TG 20:2_34:2

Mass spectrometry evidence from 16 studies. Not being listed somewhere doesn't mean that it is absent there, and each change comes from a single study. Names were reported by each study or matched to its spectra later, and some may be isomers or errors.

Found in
blood plasma (Homo sapiens)  4 studies
liver (Mus musculus)  2 studies
blood serum (Homo sapiens)  1 study
umbilical cord blood plasma (Homo sapiens)  1 study
MCF-7 cells (Homo sapiens)  1 study
T-47D cells (Homo sapiens)  1 study
A549 cells (Homo sapiens)  1 study
T3M4 cells (Homo sapiens)  1 study
bone marrow-derived macrophages (Mus musculus)  1 study
liver tumor (Mus musculus)  1 study
blood plasma (Mus musculus)  1 study
white adipose tissue (Myotis lucifugus)  1 study
liver (Rattus norvegicus)  1 study

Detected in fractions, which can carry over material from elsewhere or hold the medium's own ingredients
SH-SY5Y cells, endolysosomes (Homo sapiens)  1 study

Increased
TLR2 ligand (48 h) vs no ligand, both preloaded with acetylated LDL, in bone marrow-derived macrophages from male C57BL/6J mice: 1.8× (n=4)
TLR3 ligand (48 h) vs no ligand, both preloaded with acetylated LDL, in bone marrow-derived macrophages from male C57BL/6J mice: 3.9× (n=4)
TLR4 ligand (48 h) vs no ligand, both preloaded with acetylated LDL, in bone marrow-derived macrophages from male C57BL/6J mice: 5.8× (n=4)
TLR7 ligand (48 h) vs no ligand, both preloaded with acetylated LDL, in bone marrow-derived macrophages from male C57BL/6J mice: 6× (n=4)
TLR9 ligand (48 h) vs no ligand, both preloaded with acetylated LDL, in bone marrow-derived macrophages from male C57BL/6J mice: 2.1× (n=4)
TLR3 ligand (24 h) vs untreated, in bone marrow-derived macrophages differentiated in culture from C57BL/6J mice: 2.7× (n=4)
TLR3 ligand (48 h) vs untreated, in bone marrow-derived macrophages from C57BL/6J mice: 20× (n=4)
TLR4 ligand (48 h) vs untreated, in bone marrow-derived macrophages from C57BL/6J mice: 6.2× (n=4)
TLR7 ligand (48 h) vs untreated, in bone marrow-derived macrophages from C57BL/6J mice: 4.3× (n=4)
TLR9 ligand (48 h) vs untreated, in bone marrow-derived macrophages from C57BL/6J mice: 2.7× (n=4)
TLR3 ligand vs untreated, in bone marrow-derived macrophages from C57BL/6J mice, wild-type: 4.2× (n=4)
TLR4 ligand plus interferon-gamma vs untreated, in bone marrow-derived macrophages from C57BL/6J mice, wild-type: 4.6× (n=4)
high fat diet vs control diet, both PBS injected, in liver of adult male C57BL/6N mice: 6× (n=4)
giredestrant plus palbociclib (7 days) vs DMSO, in human MCF-7 breast cancer cells: 2.4× (n=4)

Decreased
LCT-MCT ketogenic diet vs control diet, in plasma of mice bearing A375 human melanoma xenografts: 1.5× (n=10)
giredestrant plus palbociclib (7 days) vs DMSO, in human T-47D breast cancer cells: 1.6× (n=4)